**Canis lupus TPI1 – Triosephosphate isomerase**

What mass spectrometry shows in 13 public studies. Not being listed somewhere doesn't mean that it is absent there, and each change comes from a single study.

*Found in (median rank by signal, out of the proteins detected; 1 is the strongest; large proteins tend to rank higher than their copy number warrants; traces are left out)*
* SI-6 cells (Canis lupus familiaris with Influenza A virus)  rank 25 of 1300 (1 study)
* endothelial colony-forming cells  rank 67 of 7200 (1 study)
* MDCK cells (Canis lupus familiaris with Influenza A virus)  rank 29 of 1300 (1 study)
* MDCK cells  rank 30 of 740 (1 study)
* mammary gland stroma  rank 41 of 160 (1 study)
* mammary tumor  rank 390 of 2000 (1 study)
* cerebrospinal fluid  rank 360 of 1000 (1 study)

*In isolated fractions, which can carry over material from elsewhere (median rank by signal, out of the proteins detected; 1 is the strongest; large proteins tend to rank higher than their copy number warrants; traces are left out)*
* duodenum, mucus  rank 81 of 3300 (1 study)
* jejunum, mucus  rank 96 of 3500 (1 study)
* cecum, mucus  rank 89 of 2700 (1 study)
* distal colon, mucus  rank 120 of 3600 (1 study)
* ileum, mucus  rank 120 of 3100 (1 study)
* bone marrow mesenchymal stem cells, culture medium  rank 52 of 560 (1 study)
* proximal colon, mucus  rank 120 of 3200 (1 study)
* MDCK cells, extracellular vesicles  rank 80 of 680 (2 studies, 59 to 100)
* adipose-derived mesenchymal stem cells, culture medium  rank 76 of 580 (2 studies, 67 to 85)
* dog uterine stromal cells, extracellular vesicles  rank 160 of 2200 (1 study)
* cerebrospinal fluid, extracellular vesicles  rank 140 of 1300 (1 study)
* cerebrospinal fluid, SEC fraction 4  rank 290 of 1100 (1 study)

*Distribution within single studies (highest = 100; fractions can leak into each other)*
* fractions of cerebrospinal fluid: extracellular vesicles 100, SEC fraction 4 20, whole 15, depleted of abundant proteins 12, down to SEC fraction 5 1

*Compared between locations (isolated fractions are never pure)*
* pooled cerebrospinal fluid from dogs | SEC fraction 3 (EV-enriched) vs intact CSF | 7.1x higher (n=3)
* pooled cerebrospinal fluid from dogs | SEC fraction 3 vs SEC fraction 4 | 3.3x higher (n=3)
* pooled cerebrospinal fluid from dogs | SEC fraction 3 vs SEC fraction 5 | 120x higher (n=3)